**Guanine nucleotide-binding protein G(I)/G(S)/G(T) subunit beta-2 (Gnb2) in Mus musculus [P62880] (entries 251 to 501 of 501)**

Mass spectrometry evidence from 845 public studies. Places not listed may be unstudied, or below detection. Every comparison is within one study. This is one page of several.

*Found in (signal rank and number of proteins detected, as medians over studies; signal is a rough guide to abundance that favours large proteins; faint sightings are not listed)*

primary hepatocytes — no. 1200 of 4900 (2 studies, 810 to 1500)
pancreatic beta cells — no. 870 of 2700 (2 studies, 210 to 1500)
fetal liver HSPCs — no. 1000 of 3800 (1 study)
activated CD4+ T cells — no. 1100 of 4600 (2 studies, 1100 to 1200)
oocytes — no. 1200 of 4700 (2 studies, 200 to 2100)
head — no. 1300 of 5800 (1 study)
cultured hippocampal neurons — no. 1100 of 4400 (1 study)
embryo — no. 1300 of 5400 (2 studies, 1200 to 1400)
forepaw — no. 1000 of 3500 (1 study)
femur — no. 1000 of 3700 (2 studies, 200 to 1900)
natural killer cells — no. 1200 of 4600 (2 studies, 250 to 2100)
B16 cells — no. 1300 of 5600 (1 study)
skeletal muscle — no. 1000 of 3400 (12 studies, middle half 620 to 1300)
late 2-cell embryo — no. 1300 of 5200 (2 studies, 800 to 1800)
colon epithelial cells — no. 1200 of 4700 (5 studies, 560 to 2700)
peripheral nerve — no. 980 of 2900 (1 study)
spermatogonia — no. 1400 of 5900 (2 studies, 700 to 2100)
CGR8 cells — no. 1400 of 6000 (1 study)
muscle-tendon junction — no. 1100 of 3400 (1 study)
Th2 cells — no. 1600 of 7200 (2 studies, 650 to 2500)
LLC cells — no. 1400 of 5500 (1 study)
round spermatids — no. 1500 of 6100 (2 studies, 1200 to 1800)
calvaria — no. 1300 of 4600 (1 study)
middle cerebral artery — no. 650 of 1100 (1 study)
soleus muscle — no. 1200 of 3500 (4 studies, 630 to 1600)
back skin — no. 1200 of 3600 (1 study)
KP-1 cells — no. 1300 of 3600 (1 study)
EpH4 cells — no. 910 of 1800 (1 study)
late 1-cell embryo — no. 1600 of 5200 (2 studies, 950 to 2200)
pelvis — no. 1700 of 6100 (1 study)
mammary tumor cells — no. 1100 of 2800 (2 studies)
lens fiber cells — no. 1100 of 2300 (1 study)
heart infarct border zone — no. 1200 of 2900 (1 study)
urine — no. 990 of 2000 (1 study)
embryonic stem cells — no. 1600 of 4900 (24 studies, middle half 800 to 2500)
forearm bone — no. 1800 of 6400 (1 study)
pancreatic epithelial cells — no. 1700 of 5400 (1 study)
Hoxb8-FL cells — no. 1200 of 2600 (1 study)
lens — no. 1300 of 3100 (2 studies, 1200 to 1400)
neuroblastoma tumor — no. 2200 of 8200 (2 studies, 260 to 4100)
forebrain excitatory neurons — no. 1600 of 4700 (1 study)
BMA3.1A7 cells — no. 1800 of 5500 (1 study)
alveolar macrophages — no. 1500 of 4000 (1 study)
colon epithelium (Mus musculus with Citrobacter rodentium) — no. 1900 of 6300 (1 study)
forebrain — no. 1700 of 4700 (2 studies, 170 to 3200)
muscle satellite cells — no. 1300 of 2700 (1 study)
cecal contents (microbial community with Mus musculus) — no. 1100 of 1800 (1 study)
type II pneumocytes — no. 1000 of 1600 (1 study)
pluripotent stem cells — no. 2200 of 7000 (1 study)
inhibitory forebrain neurons — no. 1700 of 3800 (1 study)
diaphragm — no. 2100 of 6100 (1 study)
thalamus — no. 2000 of 5200 (2 studies, 82 to 3800)
MEF cells — no. 2000 of 5100 (1 study)
full-grown oocytes — no. 1400 of 2200 (1 study)
MH22a cells — no. 2400 of 6300 (1 study)
activated B cells — no. 2600 of 7800 (2 studies, 1200 to 4100)
KPK cells — no. 1900 of 3700 (1 study)
ML-1 cells — no. 2800 of 7000 (1 study)
embryo head — no. 3000 of 7400 (1 study)
gastruloids — no. 2600 of 5000 (1 study)
E0771 cells — no. 3600 of 6000 (1 study)

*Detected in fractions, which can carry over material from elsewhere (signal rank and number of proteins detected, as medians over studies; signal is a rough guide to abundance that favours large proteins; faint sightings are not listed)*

brain and spinal cord, myelin — no. 20 of 4400 (1 study)
E0771 LM2 cells, plasma membrane — no. 19 of 3300 (1 study)
T-cell blasts, exosomes — no. 22 of 3100 (1 study)
4T1 cells, small extracellular vesicles — no. 30 of 3300 (2 studies, 28 to 32)
T-cell blasts, T-cell immunological synaptosomes — no. 31 of 3300 (1 study)
splenic dendritic cells, plasma membrane — no. 20 of 1400 (1 study)
striatum, synaptosomes — no. 57 of 7800 (1 study)
B16-F1 cells, extracellular vesicles — no. 31 of 1500 (1 study)
B16-F10 cells, extracellular vesicles — no. 36 of 1400 (2 studies, 26 to 47)
induced regulatory T cells, cell surface — no. 51 of 2400 (1 study)
bone marrow, membranes — no. 99 of 8500 (1 study)
B16-F1R2 cells, extracellular vesicles — no. 44 of 1500 (1 study)
4T1 cells, big extracellular vesicles — no. 29 of 620 (1 study)
small intestinal epithelial cells, membranes — no. 100 of 6400 (1 study)
brain, extracellular vesicles — no. 54 of 1700 (4 studies, 50 to 340)
lung, extracellular vesicles — no. 68 of 2600 (1 study)
K7M2 cells, extracellular vesicles — no. 39 of 700 (1 study)
forebrain, integral membranes — no. 68 of 1900 (1 study)
brain, myelin — no. 40 of 640 (5 studies, 16 to 51)
striatum, extracellular vesicles — no. 46 of 790 (1 study)
cultured cancer cell lines, extracellular vesicles — no. 61 of 1400 (1 study)
C2C12 cells, nucleus — no. 140 of 5800 (1 study)
GT1-7 cells, light organelle pellet — no. 110 of 3500 (1 study)
inferior colliculus, synaptosome-enriched P2 fraction — no. 140 of 4700 (1 study)
hippocampus, synaptic membranes — no. 110 of 2900 (1 study)
bone marrow-derived dendritic cells, phagosomes — no. 97 of 2300 (1 study)
Melan-A cells, extracellular vesicles — no. 60 of 830 (1 study)
prefrontal cortex, synaptic membranes — no. 120 of 3100 (1 study)
striatum, crude synaptosomes — no. 65 of 830 (1 study)
dermal microvascular endothelial cells, extracellular vesicles — no. 130 of 3300 (1 study)
GT1-7 cells, mitochondria — no. 140 of 3400 (1 study)
tail tendon, soluble fraction — no. 130 of 2600 (1 study)
bone marrow-derived macrophages, phagosomes — no. 120 of 2100 (1 study)
lung, nuclear extract — no. 220 of 7400 (1 study)
striatum, synaptic membranes — no. 150 of 2700 (2 studies, 87 to 220)
bone marrow-derived macrophages, extracellular vesicles — no. 86 of 830 (1 study)
mesothelial cells, membranes — no. 240 of 6000 (1 study)
4T1 cells, extracellular vesicles — no. 100 of 1100 (1 study)
cortical neurons, axons — no. 100 of 1100 (1 study)
hippocampus, FACS-sorted mossy fiber synaptosomes — no. 160 of 2400 (1 study)
brain, amyloid plaques — no. 83 of 610 (1 study)
frontal cortex, synaptosomes — no. 190 of 3000 (1 study)
brain, membranes — no. 220 of 3900 (3 studies, 120 to 840)
blood plasma, extracellular vesicles — no. 90 of 670 (1 study)
hippocampus, synaptosomes — no. 220 of 3900 (6 studies, 68 to 580)
synaptosomes — no. 180 of 2300 (2 studies, 160 to 200)
cerebellum, synaptic membranes — no. 220 of 3000 (1 study)
embryonic fibroblasts, membranes — no. 260 of 3700 (1 study)
RAW264.7 cells, exosomes — no. 120 of 790 (1 study)
brain, mitochondria — no. 210 of 2400 (3 studies, 140 to 410)
lung, integral membranes — no. 210 of 2200 (1 study)
T cells, extracellular vesicles — no. 110 of 620 (1 study)
spinal cord, insoluble fraction — no. 280 of 3800 (1 study)
heart, membranes — no. 280 of 3800 (2 studies, 270 to 300)
stem cells, chromatin — no. 300 of 4300 (1 study)
C2C12 cells, cytoplasm — no. 390 of 6900 (1 study)
retina, membranes — no. 330 of 4200 (1 study)
spleen, integral membranes — no. 240 of 2200 (1 study)
cortical neuron neurites, neurites — no. 340 of 4500 (1 study)
J774 macrophages, light membranes — no. 290 of 3100 (1 study)
cerebral cortex, synaptosomes — no. 420 of 6400 (2 studies, 360 to 480)
67NR cells, extracellular vesicles — no. 120 of 510 (1 study)
striatum synaptosomes, synaptosomes — no. 270 of 2500 (1 study)
TKE2 cells, extracellular vesicles — no. 180 of 1200 (1 study)
cerebellar neurons, axons — no. 180 of 1100 (1 study)
kidney, integral membranes — no. 230 of 1700 (1 study)
hepatic stellate cells, membranes — no. 340 of 3900 (1 study)
MIN6 cells, extracellular vesicles — no. 180 of 1100 (1 study)
urinary bladder, integral membranes — no. 250 of 1800 (1 study)
intestine, integral membranes — no. 260 of 1900 (1 study)
COPI vesicles — no. 140 of 560 (1 study)
neocortex, polysomes — no. 260 of 2000 (1 study)
cytotoxic T cells, extracellular vesicles — no. 150 of 590 (1 study)
brain, synaptoneurosomes — no. 400 of 4300 (1 study)
splenic dendritic cells, intracellular compartment — no. 230 of 1500 (1 study)
MC3T3-E1 cells, matrix vesicles — no. 270 of 1600 (1 study)
brain microvessels, microvascular fragments — no. 640 of 9100 (1 study)
gonadal white adipocytes, culture medium — no. 570 of 6900 (1 study)
neocortex, 80S ribosomes — no. 360 of 2200 (1 study)
heart, integral membranes — no. 250 of 1100 (1 study)
RAW264.7 cells, phagosomes — no. 410 of 2800 (1 study)
3T3-J2 fibroblasts, culture medium — no. 260 of 1100 (1 study)
primary myoblasts, cytoplasm — no. 490 of 3800 (1 study)
cerebral cortex, synaptoneurosomes — no. 590 of 5500 (2 studies, 490 to 680)
cortical neurons, membranes — no. 360 of 1900 (1 study)
placenta, extracellular vesicles — no. 290 of 1200 (1 study)
intestinal organoids, mitochondria — no. 430 of 2700 (1 study)
kidney, nuclear extract — no. 710 of 7200 (1 study)
brain endothelial cells, culture medium — no. 380 of 2000 (1 study)
brown adipose tissue, mitochondria — no. 280 of 1100 (1 study)
cortical neuron soma, soma — no. 670 of 5800 (1 study)
skeletal muscle, integral membranes — no. 300 of 1100 (1 study)
reprogrammed hepatocytes, culture medium — no. 370 of 1700 (1 study)
brain, synaptosomes — no. 400 of 1800 (1 study)
iKras PDAC cells, OOPS organic phase — no. 480 of 2600 (1 study)
bone marrow neutrophils, neutrophil extracellular traps — no. 650 of 4600 (1 study)
MH-S cells, extracellular vesicles — no. 630 of 4300 (1 study)
heart, mitochondria — no. 400 of 1600 (2 studies, 350 to 460)
bone marrow neutrophils, neutrophil extracellular traps (Mus musculus with SFTS virus) — no. 670 of 4200 (1 study)
heart left ventricle, soluble fraction — no. 640 of 3800 (1 study)
cerebral cortex, cytosol — no. 970 of 8200 (1 study)
embryonic fibroblasts, chromatin gradient fraction 4 — no. 510 of 1900 (1 study)
bone marrow, cytoplasm — no. 1000 of 7300 (1 study)
iKras PDAC cells, RNA-bound proteins (OOPS interface) — no. 560 of 2200 (1 study)
small intestinal epithelial cells, cytosol — no. 910 of 4900 (1 study)
hippocampus, cytosol — no. 1300 of 7800 (1 study)
liver, membranes — no. 860 of 3500 (1 study)
liver, mitochondria — no. 790 of 2700 (1 study)
heart, decellularized extracellular matrix — no. 780 of 2600 (1 study)
liver, nuclear extract — no. 1300 of 6500 (1 study)
embryonic stem cells, nucleus — no. 1300 of 6700 (1 study)
gastrocnemius muscle, soluble fraction — no. 1100 of 4300 (1 study)
astrocytes, culture medium — no. 980 of 3400 (1 study)
liver, cytoplasm — no. 1700 of 6600 (1 study)

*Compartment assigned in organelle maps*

plasma membrane — cortical neurons, E14TG2a cells

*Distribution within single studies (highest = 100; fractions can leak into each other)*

right atrium 100, left atrium 81, right ventricle 63, left ventricle 45
telencephalon 100, cerebellum 71, heart 58, lung 57, down to liver 45
lung 100, kidney 34, thymus 20, spleen 16
tendon 100, muscle-tendon junction 8, skeletal muscle 2
brain 100, kidney 37, liver 18
dorsal spinal cord 100, sciatic nerve 43, dorsal root ganglion 41, paw skin 16

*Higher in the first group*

mouse Ba/F3 cells expressing FLT3-ITD with the insertion in the juxtamembrane domain | quizartinib (24 h) vs untreated | 1.5x (n=4)
mouse embryonic fibroblasts and early iPSC colonies during reprogramming with Yamanaka factors | CYLD-deficient vs wild-type, day 3 of reprogramming | 1.8x (n=3)
mouse embryonic fibroblasts and early iPSC colonies during reprogramming with Yamanaka factors | CYLD-deficient vs wild-type, day 4 of reprogramming | 1.7x (n=3)
neutrophils differentiated from mouse Hoxb8 cells for 4 days vs mouse Hoxb8 cell-derived progenitors, before differentiation | day 4 neutrophils vs day 0 progenitors, control cells | 4.6x (n=3)
whole lenses of postnatal day 30 C57BL/6J mice vs whole lenses of postnatal day 1 C57BL/6J mice | postnatal day 30 vs postnatal day 1, wild type | 1.3x (n=3)
matrix vesicles isolated from extracellular matrix of MC3T3-E1 mouse osteoblast cultures | day 21 vs day 7 of osteogenic differentiation | 1.3x (n=3)
oocytes isolated from mouse ovaries | postnatal day 5 vs day 2 | 2.6x (n=6)
primary hepatocytes isolated from liver of adult male C57BL/6NTac mice and 2D-cultured vs liver of adult male C57BL/6NTac mice | 24 h 2D culture of primary hepatocytes vs whole liver | 5.4x (n=8)
retinas of young adult C57BL/6J mice raised in the dark until P28 then in cyclic light | rd10 retinal degeneration vs wild type | 1.5x (n=6)
back skin of mice | old vs young | 1.4x (n=4)

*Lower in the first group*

conditioned medium of lethally irradiated mouse 3T3-J2 fibroblast feeder cells | low-quality vs standard-quality feeder layer, medium at 6 h | 1.8x (n=3)
conditioned medium of lethally irradiated mouse 3T3-J2 fibroblast feeder cells | low-quality vs standard-quality feeder layer, medium at 16 h | 1.9x (n=3)
secreted proteins in concentrated culture supernatant of mouse 9091 pancreatic cancer cells | trametinib plus nintedanib (3 days) vs untreated | 1.8x (n=3)
B cells purified from lymph nodes of adult C57BL/6 mice | anti-CD40 + IL-4 (40 h) vs naive | 1.8x (n=3)
B cells purified from lymph nodes of adult C57BL/6 mice | anti-IgM + anti-CD40 + IL-4 (40 h) vs naive | 1.9x (n=3)
B cells purified from lymph nodes of adult C57BL/6 mice | anti-IgM + IL-4 (40 h) vs naive | 2.1x (n=3)
blastocysts from C57BL/6J female x PWK/PhJ male mice, cultured in vitro from 8-cell embryos vs full-grown oocytes of C57BL/6J female mice | blastocyst vs full-grown oocyte | 1.8x (n=2)
primary CD4+ T cells from mice transduced with an empty vector | CD3/CD28 activation for 24 h vs non-stimulated, empty vector | 1.6x (n=4)
primary CD4+ T cells from mice transduced with an empty vector | CD3/CD28 activation for 48 h vs non-stimulated, empty vector | 2.3x (n=4)
CD8+ T cells from wild-type mice | CD3/CD28 stimulation for 48 h vs not stimulated, Foxk1 knockout | 2.3x (n=4)
mouse embryonic stem cells (E14TG2a) differentiated towards epiblast-like cells | 48 h of epiblast-like cell induction vs untreated | 1.7x (n=4)
kidney lysosomal fractions of mice | AEP knockout vs wild type | 1.8x (n=3)
liver of BALB/c nude mice | SEKI melanoma xenograft cachexia vs tumour-free controls, males | 1.4x (n=2)
livers of adult female mice after 24 h fasting | hepatocyte Tsc1 knockout with RagA GTP vs wild type | 1.3x (n=4)
CD11b-positive microglia isolated from cerebrum of mice | APP NL-G-F knock-in vs wild type, 12 months old | 1.9x (n=3)
oocyte-like cells (mini-oocytes) induced in culture from mouse embryonic stem cells vs fully grown oocytes collected from ovaries of mice | 4F mini-oocytes (day 21) vs in vivo fully grown oocytes | 1.9x (n=3)
mouse NIH/3T3 fibroblasts | cycloheximide vs control | 1.5x (n=4)
superior mesenteric artery of 14-week-old mice | smooth muscle-specific LRP1 knockout vs wild type | 1.6x (n=4)
visceral white adipose tissue of adult male C57BL/6 mice | high-fat diet vs control diet | 2.1x (n=6)
visceral white adipose tissue of adult male C57BL/6 mice | high-fat diet in low responders vs control diet | 2.1x (n=6)

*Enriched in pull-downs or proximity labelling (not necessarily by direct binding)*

immunoprecipitates from adult mouse brain lysates | anti-Gαo immunoprecipitate (GDP-treated lysate) vs control IgG immunoprecipitate | 6.2x (n=3)
Strep-Tactin pull-downs from short-term expanded primary CD4+ T cells of mice | CD5-OST pull-down vs wild-type control pull-down, not stimulated | 2.5x (n=3)
Strep-Tactin pull-downs from short-term expanded primary CD4+ T cells of mice | CD5-OST pull-down vs wild-type control pull-down, anti-CD3 and anti-CD4 stimulation for 30 s | 2.5x (n=3)
Strep-Tactin pull-downs from short-term expanded primary CD4+ T cells of mice | CD5-OST pull-down vs wild-type control pull-down, anti-CD3 and anti-CD4 stimulation for 300 s | 2.4x (n=3)
Strep-Tactin pull-downs from primary CD4+ T cells of mice | CD2-OST pull-down vs untagged wild-type control, non-stimulated | 8.2x (n=3)
streptavidin pull-downs of biotinylated proteins from cultured mouse embryonic cortical neurons | Myc-BirA*-TRIM9 deltaRING pull-down vs Myc-BirA* alone | 3.5x (n=2)
streptavidin pull-downs of biotinylated proteins from cultured mouse embryonic cortical neurons | Myc-BirA*-TRIM67 deltaRING pull-down vs Myc-BirA* alone | 2.5x (n=2)
affinity pull-downs from cultured mouse cells | TUBA4A pull-down vs GFP alone | 20x (n=8)
anti-HDAC6 pull-downs from mouse fibroblast cells | HDAC6 pull-down in wild-type vs HDAC6 knockout cells, both infected with influenza A virus | 5.2x (n=3)
anti-GFP pull-downs from mouse MIN6 cells expressing GFP-liprin-α1 vs anti-GFP pull-downs from mouse MIN6 cells expressing GFP | GFP-liprin-α1 pull-down vs GFP alone, basal glucose | quantified only in Liprin basal (n=3)
streptavidin pull-downs from mouse N2a cells stably expressing myc-APEX2-CCNF | APEX2-CCNF biotinylation with biotin-phenol vs without biotin-phenol | 2.1x (n=3)
anti-FLAG pull-downs from conditionally immortalized mouse podocytes (hsMPs) expressing 3XFLAG-tagged protein | 3XFLAG-YAP pull-down vs 3XFLAG-Ruby pull-down | quantified only in YAP bait (n=5)
anti-FLAG pull-downs from conditionally immortalized mouse podocytes (hsMPs) expressing 3XFLAG-tagged protein | 3XFLAG-TAZ pull-down vs 3XFLAG-Ruby pull-down | quantified only in TAZ bait (n=5)
Cplx4 peptide affinity purifications from detergent extracts of adult mouse retina | wild-type Cplx4 peptide pull-down vs SNARE-binding-deficient mutant Cplx4 peptide pull-down | 3.3x (n=6, technical repeats)

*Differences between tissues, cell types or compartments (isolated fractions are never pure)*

Mus musculus brain | MDVs vs parental mitochondria, PINK1 knockout | 4.4x lower (n=3)
Mus musculus | brain capillary fraction vs whole brain lysate | 1.8x lower (n=4)
Mus musculus synaptic membranes | cerebellum vs hippocampus, males | 1.6x lower (n=4)
Mus musculus | GFP-positive interneurons vs GFP-negative cells, both sham | 1.8x lower (n=6)
Mus musculus | dorsal spinal cord vs dorsal root ganglia | 2.3x higher (n=6)
Mus musculus | kidney vs brain | 2.8x lower (n=2)
Mus musculus nuclear extract | kidney vs liver, ZT4 | 2.2x higher (n=3)
Mus musculus nuclear extract | kidney vs liver, ZT10 | 2.5x higher (n=3)
heart tissue of mice | left atrium vs left ventricle | 1.8x higher (n=3)
Mus musculus | liver vs brain | 5.8x lower (n=2)
Mus musculus | lung vs kidney | 2.3x higher (n=3)
Mus musculus membranes | lung vs liver | 4.5x higher (n=3)
Mus musculus nuclear extract | lung vs liver, ZT7 | 4.9x higher (n=3)
Mus musculus nuclear extract | lung vs liver, ZT10 | 4.4x higher (n=3)
mouse neural stem cells | nucleus vs cytosol | 1.6x higher (n=4)
heart tissue of mice | right atrium vs right ventricle | 1.6x higher (n=3)
Mus musculus T-cell blasts | TIS vs parental cell lysate | 31x higher (n=3)
Mus musculus T-cell blasts | exosomes vs parental cell lysate | 44x higher (n=3)
Mus musculus T-cell blasts | TIS vs parental cell lysate | 57x higher (n=3)
Mus musculus T-cell blasts | exosomes vs parental cell lysate | 20x higher (n=3)
Mus musculus | telencephalon vs cerebellum | 1.4x higher (n=4)
soleus muscle of mice, dissected into parts | tendon vs central muscle | 48x higher (n=4)
soleus muscle of mice, dissected into parts | tendon vs muscle-tendon junction | 11x higher (n=4)

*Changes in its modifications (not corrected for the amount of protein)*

K209 ubiquitylation (P62880): isogenic mouse Neuro-2a cells expressing human apoE | apoE4 vs apoE3 expression | 5.5x higher (n=3)
K301 ubiquitylation (P62880): isogenic mouse Neuro-2a cells expressing human apoE | apoE4 vs apoE3 expression | 6.6x higher (n=3)